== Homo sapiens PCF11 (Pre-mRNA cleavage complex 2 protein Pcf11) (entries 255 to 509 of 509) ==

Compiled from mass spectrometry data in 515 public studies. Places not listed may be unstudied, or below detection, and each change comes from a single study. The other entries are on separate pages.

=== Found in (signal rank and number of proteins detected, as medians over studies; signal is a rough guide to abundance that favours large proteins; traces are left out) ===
KMS-34 cells  no. 3200 of 4700 (1 study)
iPSC-derived microglia  no. 3700 of 6500 (1 study)
breast tumor  no. 3200 of 4900 (1 study)
HepG2 cells  no. 4100 of 7700 (11 studies, middle half 3700 to 4800)
Hep3B2.1-7 cells  no. 3800 of 6600 (1 study)
lung  no. 4600 of 9800 (2 studies, 3800 to 5400)
NCI-H2030 cells  no. 3700 of 6200 (1 study)
LS174T cells  no. 3600 of 6000 (1 study)
HMy2.C1R cells  no. 4100 of 7700 (1 study)
HUVEC-CS cells  no. 3600 of 5900 (1 study)
Huh7 cells  no. 4100 of 7500 (8 studies, middle half 3100 to 4400)
H441 cells  no. 4200 of 7700 (2 studies, 3500 to 4900)
A673 cells  no. 3800 of 6300 (1 study)
GAMG cells  no. 4000 of 7000 (2 studies, 3600 to 4400)
HCT-15 cells  no. 3700 of 5900 (2 studies, 3500 to 3800)
T2 cells  no. 3300 of 4700 (1 study)
T47D cells  no. 3800 of 6200 (2 studies, 3200 to 4400)
prostate cancer organoids  no. 4100 of 7100 (1 study)
HT-1080 cells  no. 4500 of 8500 (2 studies, 4300 to 4700)
Flp-In 293 cells  no. 4200 of 7700 (1 study)
BT-549 cells  no. 4100 of 7200 (2 studies, 3600 to 4700)
SKOV3-IP1 cells  no. 3900 of 6300 (1 study)
kidney tubules  no. 3400 of 5000 (1 study)
valve interstitial cells  no. 4300 of 7600 (1 study)
SCaBER cells  no. 3600 of 5400 (1 study)
pancreatic cancer cells  no. 3900 of 6300 (3 studies, 1900 to 5000)
PANC-1 cells  no. 4400 of 7800 (3 studies, 2500 to 4700)
PEO1 cells  no. 3900 of 6300 (1 study)
MCF10A cells  no. 4100 of 6800 (4 studies, 3200 to 4900)
skin tumor  no. 4000 of 6500 (1 study)
Calu-3 cells  no. 4300 of 7400 (2 studies, 3700 to 5000)
NCI-H292 cells  no. 3900 of 6000 (1 study)
MD55A3 cells  no. 4400 of 7700 (1 study)
neural progenitor cells  no. 4400 of 7500 (2 studies, 4200 to 4600)
VL-17A cells  no. 4000 of 6100 (1 study)
colon organoids  no. 4400 of 7500 (1 study)
differentiated neural progenitor cells  no. 3900 of 5900 (1 study)
luminal progenitor cells  no. 3900 of 5800 (1 study)
iPSC-derived myoblasts  no. 3900 of 5700 (1 study)
trophectoderm-like cells  no. 4800 of 8600 (1 study)
monocyte-derived macrophages  no. 3900 of 5900 (3 studies, 3000 to 4000)
A549-ACE2 cells (Homo sapiens with Severe acute respiratory syndrome-related coronavirus)  no. 3900 of 5700 (1 study)
OV231 cells  no. 4400 of 7200 (1 study)
BE(2)-C cells  no. 4500 of 7400 (1 study)
iPSC-derived astrocytes  no. 4300 of 6900 (2 studies, 4300 to 4400)
ovarian tumor  no. 4700 of 8100 (2 studies, 4600 to 4800)
leukemic stem/progenitor cells  no. 4600 of 7800 (1 study)
MEG-01 cells  no. 4500 of 7400 (1 study)
MFM223 and MDA-MB-231 cells  no. 4400 of 6900 (1 study)
colon cancer cells  no. 4100 of 6100 (1 study)
HMC3 cells  no. 4700 of 8100 (2 studies, 4700 to 4800)
mobilized peripheral blood CD34+ cells  no. 4800 of 8300 (1 study)
melanoma  no. 4500 of 7400 (2 studies, 4000 to 5100)
T-REx-293 cells  no. 5000 of 8900 (1 study)
2-cell embryo  no. 4200 of 6100 (1 study)
lentoid bodies  no. 5100 of 8700 (1 study)
pancreatic tumor  no. 4900 of 8200 (2 studies, 4800 to 5100)
MelJuSo cells  no. 4500 of 6700 (1 study)
patient-derived tumoroids  no. 4500 of 6600 (1 study)
hTERT RPE-1 cells  no. 4800 of 7800 (2 studies, 4100 to 5600)
LX-2 cells  no. 4700 of 7300 (2 studies, 4600 to 4800)
articular chondrocytes  no. 4700 of 7200 (1 study)
iPSC-derived astrocytes (Homo sapiens with JC polyomavirus)  no. 4900 of 7600 (1 study)
transplanted colon organoids  no. 4600 of 6700 (1 study)
organotypic epidermis  no. 4600 of 6700 (1 study)
PSN1 cells  no. 5300 of 8900 (1 study)
HEK293 Flp-In cells  no. 5200 of 8400 (1 study)
aortic endothelial cells  no. 5300 of 8600 (1 study)
SW1463 cells  no. 5300 of 8600 (1 study)
kidney endothelial cells  no. 5400 of 8500 (1 study)
brain endothelial cells  no. 5400 of 8500 (1 study)
iPSC-derived macrophages  no. 5600 of 9100 (1 study)
head and neck squamous cell carcinoma tumor  no. 5600 of 9200 (1 study)
lung endothelial cells  no. 5500 of 8500 (1 study)
iPSC-derived dopaminergic neurons  no. 5700 of 8800 (1 study)
cardiac endothelial cells  no. 5800 of 8400 (1 study)

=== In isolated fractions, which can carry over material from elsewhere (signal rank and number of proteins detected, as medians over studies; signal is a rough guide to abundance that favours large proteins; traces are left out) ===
Huh7 cells, nucleus  no. 610 of 4200 (1 study)
HAP1 cells, nucleus  no. 630 of 2400 (1 study)
HEK293 cells, chromatin  no. 1000 of 4500 (1 study)
fibroblasts, nucleus (Homo sapiens with Murine respirovirus)  no. 1300 of 6600 (1 study)
K562 cells, NP-40-soluble fraction  no. 1200 of 5400 (1 study)
fibroblasts, nucleus  no. 1400 of 6600 (1 study)
HEK293F cells, nucleus  no. 1300 of 5100 (1 study)
RPE1 cells, chromatin  no. 1300 of 4600 (1 study)

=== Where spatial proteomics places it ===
nucleus  U2OS cells, NCI-H1568 cells, NCI-H1975 cells, NCI-H2009 cells, NCI-H727 cells, Flp-In 293 cells, HEK293 cells, CFBE41o- cells
nucleosol  HCC827 cells, MCF7 cells, NCI-H322 cells

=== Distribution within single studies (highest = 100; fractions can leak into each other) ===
Jurkat cells 100, HEK293T cells 67, CAL-33 cells 50, SK-N-AS cells 24
K562 cells 100, BLM cells 99, Jurkat cells 95, NCI-H2030 cells 85, down to SK-MEL-2 cells 42
MIA PaCa-2 cells 100, PANC-1 cells 78, HPAC cells 77, SW1990 cells 67, down to Panc 10.05 cells 41
fractions of neural stem cells: nucleus 100, whole 36, cytosol 33
fractions of HEK293T cells: whole 100, microsomes 62, REEP5-positive ER membrane vesicles 55

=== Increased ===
CR-1-31-B (10 nM, 36 h) vs DMSO [human A375 melanoma cells]: 1.6-fold (n=4)
PR8 wild-type influenza A virus infection vs mock [human A549 cells]: 2-fold (n=6)
NS1 G184R vs NS1 G184 virus (F103/M106 background) [human A549 cells]: 1.8-fold (n=6)
influenza A virus infection (18 h) vs mock [human A549 cells]: 2.3-fold (n=3)
heat shock vs control [crude chromatin fraction of human HEK293 cells]: 4.2-fold (n=3)
heat shock followed by recovery vs control [crude chromatin fraction of human HEK293 cells]: 3.4-fold (n=3)
day 7 of differentiation vs day 0 iPSCs [human Ff-I01 iPSCs differentiated into hepatocyte-like cells in 2D culture]: 1.6-fold (n=3)
10-fold excess cysteine vs complete medium (24 h) [human K562 cells]: 1.7-fold (n=4)
doxycycline-induced expanded PABPN1 (Ala16) vs vehicle [soluble nuclear fraction of human MB135 myoblasts with inducible PABPN1 Ala16]: 2.3-fold (n=3)
TGF-β1 (10 days) vs untreated [human MCF10A cells]: 1.4-fold (n=2)
differentiated vs undifferentiated, wild type [human SH-SY5Y neuroblastoma cells]: 1.5-fold (n=3)
Pladienolide B (1.5 nM, 48 h) vs untreated [human SW620 colorectal adenocarcinoma cells]: 1.3-fold (n=3)

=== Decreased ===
6 Gy irradiation (48 h) vs untreated, in PBRM1 knockout cells [human 1BR3-hTERT immortalized fibroblasts]: 1.3-fold (n=2)
NS1 G184R vs NS1 G184 virus (S103/I106 background) [human A549 cells]: 1.7-fold (n=6)
RTCB knockout vs non-targeting control, both pre-treated with interferon alpha [human A549 lung adenocarcinoma cells pre-treated with interferon alpha]: quantified only in NTC control (n=4)
day 43 vs day 0 of differentiation [human cerebral organoids derived from stem cells]: 1.4-fold (n=4)
day 70 vs day 0 of differentiation [human cerebral organoids derived from stem cells]: 1.3-fold (n=4)
day 120 vs day 0 of differentiation [human cerebral organoids derived from stem cells]: 1.4-fold (n=4)
cortical organoids (IDMA medium) vs undifferentiated iPSCs [10-week cortical organoids differentiated from human induced pluripotent stem cells vs human induced pluripotent stem cells (UCLiOO017-A-1 line)]: 10-fold (n=3)
menadione vs untreated [human DU145 prostate cancer cells]: 1.6-fold (n=4)
5 µM FRB44 vs untreated [patient-derived GNS166 glioma stem cells cultured as adherent neural stem cell cultures]: 1.5-fold (n=4)
CerS6-Flag transfection vs empty vector [human HEK293T cells]: 1.6-fold (n=4)
cysteine-free medium vs complete medium (24 h) [human HEK293T cells]: 1.9-fold (n=4)
14 days on 3D PDMS scaffolds vs day 0 [CD34-positive hematopoietic stem cells from mobilized peripheral blood of healthy donors, expanded in vitro]: 1.5-fold (n=4)
Inflachromene (5 days) vs untreated [proliferative early-passage human IMR90 lung fibroblasts]: 1.7-fold (n=3)
DMAG-17 (3 days) vs untreated [proliferative early-passage human IMR90 lung fibroblasts]: 1.8-fold (n=3)
induced hepatocytes vs iPSCs, both control [induced hepatocytes differentiated from human iPSCs in culture vs human induced pluripotent stem cells]: 2.4-fold (n=5)
day 2 vs day 0 of neuronal differentiation [H9 human embryonic stem cells differentiating into induced neurons by NGN2 induction]: 1.4-fold (n=2)
day 4 vs day 0 of neuronal differentiation [H9 human embryonic stem cells differentiating into induced neurons by NGN2 induction]: 1.5-fold (n=2)
day 6 vs day 0 of neuronal differentiation [H9 human embryonic stem cells differentiating into induced neurons by NGN2 induction]: 1.4-fold (n=2)
day 8 vs day 0 of neuronal differentiation [H9 human embryonic stem cells differentiating into induced neurons by NGN2 induction]: 1.7-fold (n=2); this study has 2 more such comparisons
day 7 of neuronal induction vs undifferentiated iPSCs [human iPSC-derived cells carrying doxycycline-inducible NGN2, cultured feeder-free]: 1.9-fold (n=3)
day 14 of neuronal induction vs undifferentiated iPSCs [human iPSC-derived cells carrying doxycycline-inducible NGN2, cultured feeder-free]: 2.1-fold (n=3)
iPSC-derived endothelial cells (day 21) vs undifferentiated iPSCs [human iPSC-derived endothelial cells vs human induced pluripotent stem cells]: 2.1-fold (n=3)
day 17 of differentiation vs day 0 [human induced pluripotent stem cells differentiated into keratinocytes in culture]: 1.6-fold (n=5)
day 7 of neuronal differentiation vs undifferentiated iPSCs [human KOLF2.1J iPSCs differentiated into neurons in culture]: 2.4-fold (n=5)
day 10 of neuronal differentiation vs undifferentiated iPSCs [human KOLF2.1J iPSCs differentiated into neurons in culture]: 2.6-fold (n=5)
day 14 of neuronal differentiation vs undifferentiated iPSCs [human KOLF2.1J iPSCs differentiated into neurons in culture]: 3-fold (n=5)
day 21 of neuronal differentiation vs undifferentiated iPSCs [human KOLF2.1J iPSCs differentiated into neurons in culture]: 3-fold (n=5)
day 28 of neuronal differentiation vs undifferentiated iPSCs [human KOLF2.1J iPSCs differentiated into neurons in culture]: 2.5-fold (n=5)
day 5 vs day 0 of doxycycline-induced NGN3 differentiation [human NGN3-inducible iPSC-derived neurons (NGN3m line) differentiated in culture]: 2.2-fold (n=3)
day 5 vs day 3 of doxycycline-induced NGN3 differentiation [human NGN3-inducible iPSC-derived neurons (NGN3m line) differentiated in culture]: 1.6-fold (n=3)
day 21 of differentiation vs day 0 iPSCs [human Ff-I01 iPSCs differentiated into hepatocyte-like cells in 2D culture]: 1.6-fold (n=3)
heat shock (0 h recovery) vs mock shock [NP-40-soluble proteins of human K562 cells]: 1.9-fold (n=3)
heat shock (1 h recovery) vs mock shock [NP-40-soluble proteins of human K562 cells]: 1.6-fold (n=3)
heat shock (2 h recovery) vs mock shock [NP-40-soluble proteins of human K562 cells]: 1.5-fold (n=3)
10 nM R1881 vs ethanol vehicle [human LNCaP cells grown in charcoal-stripped serum medium]: 1.5-fold (n=3)
cisplatin-resistant vs cisplatin-sensitive [human MDA-MB-231 triple-negative breast cancer cells]: 1.6-fold (n=3)
palbociclib (7 days) vs DMSO, in serum-containing medium [human MDA-MB-231 breast cancer cells]: 1.8-fold (n=2)
palbociclib (7 days) vs DMSO, serum-free medium for the last 24 h [human MDA-MB-231 breast cancer cells]: 1.7-fold (n=3)
RMC-7977 (168 h) vs DMSO [human PANC-1 pancreatic cancer cells]: 1.9-fold (n=3)
day 59 duct-like organoids vs day 13 pancreatic progenitors [pancreatic cells differentiated in vitro from human embryonic stem cell line HUES8]: 1.5-fold (n=3)
5 uM brequinar (24 h) vs DMSO [human PaTu-8902 pancreatic cancer cells]: 1.3-fold (n=3)
500 nM brequinar (7 days) vs DMSO [human PaTu-8902 pancreatic cancer cells]: 1.3-fold (n=3)
5 uM brequinar (7 days) vs DMSO [human PaTu-8902 pancreatic cancer cells]: 1.6-fold (n=3)
day 18 vs day 0 of neuronal induction, 2D culture [human ReNcell neural stem cells differentiated into neurons]: 1.8-fold (n=2)
day 8 vs day 0 of neuronal induction, 3D culture [human ReNcell neural stem cells differentiated into neurons]: 1.5-fold (n=2)
day 18 vs day 0 of neuronal induction, 3D culture [human ReNcell neural stem cells differentiated into neurons]: 1.8-fold (n=2)
FT671 vs DMSO, undifferentiated [human SH-SY5Y neuroblastoma cells]: 2.1-fold (n=3)
DON plus prostratin vs untreated [human U937 promonocytic cells]: 1.4-fold (n=3)

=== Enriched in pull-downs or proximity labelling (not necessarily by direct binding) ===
BRD9-TurboID vs mCherry-TurboID control [streptavidin pull-downs of biotinylated proteins from human A549 cells expressing BRD9-TurboID vs streptavidin pull-downs of biotinylated proteins from human A549 cells expressing mCherry-TurboID]: quantified only in BRD9 untreated (n=3)
BirA*-TLK2 pull-down vs BirA* alone [streptavidin pull-downs of biotinylated proteins from human AD-293 cells transiently expressing BirA* fusions, grown with biotin]: 3.1-fold (n=9)
TCL1A antibody pull-down vs IgG isotype control [immunoprecipitates from human chronic lymphocytic leukemia cells vs immunoprecipitates from human B-cell lysates]: quantified only in CLL TCL1A IP (n=3)
GFP-RPB1 pull-down vs blocked beads, UV-irradiated wild-type cells [GFP-Trap pull-downs from human cells expressing GFP-RPB1]: quantified only in WT UV (n=4)
XIST RNA FISH+ labeling vs control [streptavidin pull-downs of biotinylated proteins from fixed human cultured cells]: 4.5-fold (n=3)
BirA*-CAPAM pull-down vs BirA* alone [streptavidin BioID pull-downs from human HEK293 T-REx Flp-In cells]: 2.4-fold (n=3)
BirA*-CAPAM pull-down vs NLS-BirA* [streptavidin BioID pull-downs from human HEK293 T-REx Flp-In cells]: 3.1-fold (n=3)
BirA-ADAR1 p110 EAA mutant vs BirA-GFP, both interferon alpha 2a treated [BioID proximity-labeling pull-downs from human Flp-In T-REx 293 cells]: quantified only in p110 EAA IFN (n=3)
RNA1.2 sense probe vs antisense probe [lncRNA RAP-MS pull-downs from human foreskin fibroblasts lytically infected with HCMV Toledo]: quantified only in RNA1.2 sense (n=2)
RNA4.9 sense probe vs antisense probe [lncRNA RAP-MS pull-downs from human foreskin fibroblasts lytically infected with HCMV Toledo]: quantified only in RNA4.9 sense (n=2)
full-length RNPS1-TurboID vs NLS-TurboID control [streptavidin pull-downs of biotinylated proteins from human HEK293 Flp-In T-REx cells expressing FLAG-TurboID constructs]: quantified only in RNPS1 full-length (n=4)
full-length RNPS1-UltraID vs NLS-UltraID control [streptavidin pull-downs of biotinylated proteins from human HEK293 Flp-In T-REx cells expressing Myc-UltraID constructs]: 3.5-fold (n=4)
BirA*Flag-tLT330 pull-down vs BirA*Flag alone [streptavidin pull-downs from human HEK293 cells]: 2.7-fold (n=3)
tLT330-BirA*Flag pull-down vs BirA*Flag alone [streptavidin pull-downs from human HEK293 cells]: 3.2-fold (n=3)
BirA-PABPN1 pull-down vs mock, both with non-targeting siRNA [streptavidin pull-downs from human HEK 293-FT cells]: quantified only in PABPN1 siNT (n=2)
BmTyr with Cu labeling vs untransfected [human HEK293T cells, nucleus proximity-labeling samples]: quantified only in BmTyr Cu (n=3)
N-terminal BirA-PAX3-FOXO1 proximity labelling vs BirA alone [streptavidin pull-downs of biotinylated proteins from human HEK293T cells]: 3.2-fold (n=4)
C-terminal BirA-PAX3-FOXO1 proximity labelling vs BirA alone [streptavidin pull-downs of biotinylated proteins from human HEK293T cells]: 2.6-fold (n=4)
organic solvent extraction followed by Ti4+-IMAC capture vs total cell lysate [human 293T cells]: 27-fold (n=3)
organic solvent extraction of cross-linked nucleic acid-protein complexes vs total cell lysate [human 293T cells]: 6.6-fold (n=3)
BioID-Myc-EYA4 pull-down vs BioID-Myc alone [streptavidin pull-downs of biotinylated proteins from human HEK293T cells expressing BioID-Myc constructs]: 4.3-fold (n=4)
TurboID-FOXI1 pull-down vs TurboID alone [streptavidin pull-downs from human 293T cells expressing TurboID]: quantified only in FOXI1 bait (n=3)
TRMT112-BirA* pull-down vs BirA* alone [BioID streptavidin pull-downs from human HEK293T cells]: 4.2-fold (n=5)
TRMT112-BirA* pull-down vs eGFP-BirA* [BioID streptavidin pull-downs from human HEK293T cells]: 4.1-fold (n=5)
MYB ChIP vs IgG ChIP, both DMSO-treated [ChIP pull-downs of crosslinked chromatin from human Jurkat cells]: 4.8-fold (n=4)
TRIM24 pull-down vs IgG [RIME pull-downs from human MCF-7 cells]: quantified only in MCF-7 TRIM24 (n=4)
anti-ER pull-down vs rabbit IgG, both DMSO-treated [RIME pull-downs from human MCF7 cells]: quantified only in ER DMSO (n=4)
TMEM9B-AS1 RNA pull-down vs negative control RNA pull-down [RNA pull-downs from differentiated primary human skeletal muscle myotubes]: quantified only in TMEM9B-AS1 RNA (n=3)
C/EBPα p42-BirA vs BirA alone [neutravidin pull-downs of biotinylated proteins from human NB4 cells expressing BirA ligase]: 4.3-fold (n=8)
anti-PCGF6 pull-down vs rabbit IgG, DMSO-treated cells [RIME pull-downs from human OCI-Ly7 lymphoma cells]: 3.7-fold (n=4)
poly(I:C) vs poly(C) [nucleic acid affinity pull-downs from lysates of human THP-1 cells]: 7.1-fold (n=4)
5' triphosphate ssRNA vs 5' hydroxyl ssRNA [nucleic acid affinity pull-downs from lysates of human THP-1 cells]: 8.9-fold (n=3)
HA-RPB3 pull-down vs untagged control pull-down [anti-HA pull-downs of the chromatin fraction from human U2OS SPT6-AID cells]: 2.6-fold (n=3)
myc-BirA*-TLE1 proximity labelling vs myc-BirA* alone [streptavidin pull-downs from human U2OS cells expressing myc-BirA* constructs]: 2.6-fold (n=2)
myc-BirA*-TLE3 proximity labelling vs myc-BirA* alone [streptavidin pull-downs from human U2OS cells expressing myc-BirA* constructs]: 2.4-fold (n=2)
anti-SUMO2/3 IP vs control IgG IP, in wild-type cells [immunoprecipitates from human U2OS cells]: quantified only in WT SUMO2/3 IP (n=3)
anti-SUMO2/3 IP vs control IgG IP, in SENP3 knockout cells [immunoprecipitates from human U2OS cells]: quantified only in KO SUMO2/3 IP (n=3)

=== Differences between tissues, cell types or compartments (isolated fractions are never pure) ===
nucleus vs cytosol, resting cells [Homo sapiens CD4+ T cells]: 2.4-fold higher (n=3)
fibroblasts vs iPSCs [Homo sapiens]: 1.3-fold lower (n=3)
foreskin fibroblasts vs H9 embryonic stem cells [Homo sapiens]: 1.4-fold lower (n=3)
foreskin fibroblasts vs HS980 embryonic stem cells [Homo sapiens]: 1.3-fold lower (n=3)
nuclear fraction vs cytoplasmic fraction [Homo sapiens HEK293F cells]: 23-fold higher (n=4)
microsomes vs cell lysate [human HEK293T cells expressing cleavable epitope-tagged REEP5]: 1.7-fold lower (n=3)
nucleus vs whole cell input [human neural stem cells]: 2.4-fold higher (n=4)
nucleus vs cytosol [human neural stem cells]: 2.7-fold higher (n=4)

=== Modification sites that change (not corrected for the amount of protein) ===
K661 acetylation (O94913): KANSL2 knockout vs wild type [human JJN3 multiple myeloma cells]: 1.3-fold higher (n=4)
S1493 phosphorylation (O94913): 10% serum (10 min) vs untreated [human HaCaT cells]: 2.8-fold lower (n=4)
S1493 phosphorylation (O94913): activation for 6 h vs unstimulated [human Jurkat T cells]: 1.7-fold lower (n=3)
S1493 phosphorylation (O94913): 10% serum (10 min) vs untreated [human MIA PaCa-2 cells]: 6.2-fold lower (n=4)
S1520 phosphorylation (O94913): MRTX1257 (24 h) vs DMSO [human NCI-H358 lung cancer cells]: 1.4-fold higher (n=4)
S1520 phosphorylation (O94913): MRTX1257 (24 h) vs DMSO [human MIA PaCa-2 pancreatic cancer cells]: 1.4-fold higher (n=4)
S1520 phosphorylation (O94913): cisplatin for 24 h vs untreated, V5 control cells [human OVCAR5 ovarian cancer cells]: 1.7-fold higher (n=4)
S1520 phosphorylation (O94913): copanlisib (24 h) vs vehicle control (24 h) [human pancreatic ductal adenocarcinoma cells]: 1.8-fold higher (n=3)
S1520 phosphorylation (O94913): copanlisib plus subasumstat (24 h) vs vehicle control (24 h) [human pancreatic ductal adenocarcinoma cells]: 1.8-fold higher (n=3)
S169 phosphorylation (O94913): cisplatin for 24 h vs untreated, V5-CT45 cells [human OVCAR5 ovarian cancer cells]: 1.6-fold lower (n=4)
S182 phosphorylation (O94913): 10% serum (10 min) vs untreated [human cardiac myocytes (HCM) in culture]: 110-fold higher (n=4)
S182 phosphorylation (O94913): 10% serum (10 min) vs untreated [human DLD-1 cells]: 110-fold higher (n=4)
S368 phosphorylation (O94913): cisplatin for 24 h vs untreated, V5-CT45 cells [human OVCAR5 ovarian cancer cells]: 4-fold higher (n=4)
S370 and/or S372 phosphorylation (O94913): activation for 6 h vs unstimulated [human Jurkat T cells]: 2.4-fold higher (n=3)
S370 and/or S372 phosphorylation (O94913): cisplatin for 24 h vs untreated, V5-CT45 cells [human OVCAR5 ovarian cancer cells]: 33-fold higher (n=4)
S487 phosphorylation (O94913): vvDD-IL2 vaccinia virus infection vs mock [human PANC-1 pancreatic carcinoma cells]: 1.6-fold higher (n=4)
S487 phosphorylation (O94913): DYRK1A(WT)-SFB overexpression vs parental [human RPE-1 retinal pigment epithelial cells]: 1.7-fold higher (n=4)
S487 phosphorylation (O94913): kinase-dead DYRK1A(K188R)-SFB vs wild-type DYRK1A-SFB overexpression [human RPE-1 retinal pigment epithelial cells]: 2-fold lower (n=4)
S489 phosphorylation (O94913): 10% serum (10 min) vs untreated [human DLD-1 cells]: 2-fold lower (n=4)
S489 phosphorylation (O94913): MRTX1257 (24 h) vs DMSO [human MIA PaCa-2 pancreatic cancer cells]: 1.5-fold higher (n=4)
S489 phosphorylation (O94913): cisplatin for 24 h vs untreated, V5 control cells [human OVCAR5 ovarian cancer cells]: 3.8-fold higher (n=4)
S494 phosphorylation (O94913): 10% serum (10 min) vs untreated [human HepG2 cells]: 15-fold lower (n=4)
S494 phosphorylation (O94913): okadaic acid vs untreated [human retinal pigment epithelial cells]: 1.3-fold lower (n=3)
S509 phosphorylation (O94913): cisplatin for 24 h vs untreated, V5-CT45 cells [human OVCAR5 ovarian cancer cells]: 1.7-fold higher (n=4)
S509 phosphorylation (O94913): MRTX1257 (24 h) vs DMSO [human SW837 colorectal cancer cells]: 1.5-fold higher (n=4)
S511 phosphorylation (O94913): 10% serum (10 min) vs untreated [human DLD-1 cells]: 1.8-fold lower (n=4)
S511 phosphorylation (O94913): cisplatin for 24 h vs untreated, V5-CT45 cells [human OVCAR5 ovarian cancer cells]: 1.7-fold higher (n=4)
S511 phosphorylation (O94913): 8 days vs 0 min of differentiation [human pluripotent stem cells differentiating into cerebral organoids]: 1.5-fold lower (n=4)
S511 phosphorylation (O94913): MRTX1257 (24 h) vs DMSO [human SW837 colorectal cancer cells]: 1.4-fold higher (n=4)
S511 phosphorylation (O94913): MRTX1257 (72 h) vs DMSO [human SW837 colorectal cancer cells]: 1.8-fold higher (n=4)
S624 phosphorylation (O94913): 30 min anti-IgM stimulation vs unstimulated, both with DMSO solvent [human BL-2 Burkitt lymphoma cells]: 2-fold lower (n=2)
S624 phosphorylation (O94913): LB-100 (4 µM, 12 h) vs untreated [human SW-480 colorectal adenocarcinoma cells]: 2.6-fold higher (n=4)
S645 phosphorylation (O94913): 10% serum (10 min) vs untreated [human BT-474 cells]: 6.2-fold higher (n=4)
S645 phosphorylation (O94913): 10% serum (10 min) vs untreated [human cardiac myocytes (HCM) in culture]: 9.5-fold higher (n=4)
S645 phosphorylation (O94913): 10% serum (10 min) vs untreated [human DLD-1 cells]: 5.3-fold higher (n=4)
S645 phosphorylation (O94913): 10% serum (10 min) vs untreated [human HaCaT cells]: 4.8-fold higher (n=4)
S645 phosphorylation (O94913): SCF (8 min) vs untreated [human skin-derived mast cells cultured from skin]: quantified only in SCF 8 min (n=3)
S645 phosphorylation (O94913): SCF (30 min) vs untreated [human skin-derived mast cells cultured from skin]: quantified only in SCF 30 min (n=3)
S645 phosphorylation (O94913): SCF (8 min) vs untreated [human skin-derived mast cells cultured from foreskin tissue]: quantified only in SCF 8 min (n=3)
S645 phosphorylation (O94913): SCF (30 min) vs untreated [human skin-derived mast cells cultured from foreskin tissue]: quantified only in SCF 30 min (n=3)
S705 phosphorylation (O94913): SCF (8 min) vs untreated [human skin-derived mast cells cultured from skin]: quantified only in SCF 8 min (n=3)
S728 phosphorylation (O94913): 30 min anti-IgM stimulation vs unstimulated, both with DMSO solvent [human BL-2 Burkitt lymphoma cells]: 3.1-fold lower (n=2)
S728 phosphorylation (O94913): LB-100 (4 µM, 12 h) vs untreated [human SW-480 colorectal adenocarcinoma cells]: 3-fold higher (n=4)
S777 phosphorylation (O94913): Salmonella infection (30 min) vs uninfected [human HCT116 cells]: 1.8-fold higher (n=3)
S777 phosphorylation (O94913): USP7 inhibitor (2 h) vs untreated [human retinal pigment epithelial cells]: 1.5-fold higher (n=3)
S777 phosphorylation (O94913): USP7 inhibitor (4 h) vs untreated [human retinal pigment epithelial cells]: 1.8-fold higher (n=2)
S777 phosphorylation (O94913): okadaic acid vs untreated [human retinal pigment epithelial cells]: 1.6-fold higher (n=3)
S777 phosphorylation (O94913): DYRK1A(WT)-SFB overexpression vs parental [human RPE-1 retinal pigment epithelial cells]: 1.7-fold lower (n=4)
S777 phosphorylation (O94913): kinase-dead DYRK1A(K188R)-SFB vs wild-type DYRK1A-SFB overexpression [human RPE-1 retinal pigment epithelial cells]: 1.4-fold higher (n=4)
S794 phosphorylation (O94913): LB-100 (4 µM, 12 h) vs untreated [human SW-480 colorectal adenocarcinoma cells]: 2.5-fold higher (n=4)
T1530 phosphorylation (O94913): MRTX1257 (24 h) vs DMSO [human MIA PaCa-2 pancreatic cancer cells]: 1.4-fold higher (n=4)
T187 phosphorylation (O94913): 10% serum (10 min) vs untreated [human DLD-1 cells]: 1.5-fold higher (n=4)
T187 phosphorylation (O94913): vvDD-IL2 vaccinia virus infection vs mock [human PANC-1 pancreatic carcinoma cells]: 1.9-fold higher (n=4)
T535 phosphorylation (O94913): LB-100 (4 µM, 12 h) vs untreated [human SW-480 colorectal adenocarcinoma cells]: 1.8-fold higher (n=4)
T785 phosphorylation (O94913): 30 min anti-IgM stimulation vs unstimulated, both with DMSO solvent [human BL-2 Burkitt lymphoma cells]: 1.6-fold lower (n=2)
T785 phosphorylation (O94913): 10% serum (10 min) vs untreated [human cardiac myocytes (HCM) in culture]: 11-fold higher (n=4)
T785 phosphorylation (O94913): 10% serum (10 min) vs untreated [human DLD-1 cells]: 3.5-fold higher (n=4)
T785 phosphorylation (O94913): 10% serum (10 min) vs untreated [human HaCaT cells]: 6.9-fold higher (n=4)
T785 phosphorylation (O94913): 10% serum (10 min) vs untreated [human ML-1 cells]: 7.1-fold higher (n=4)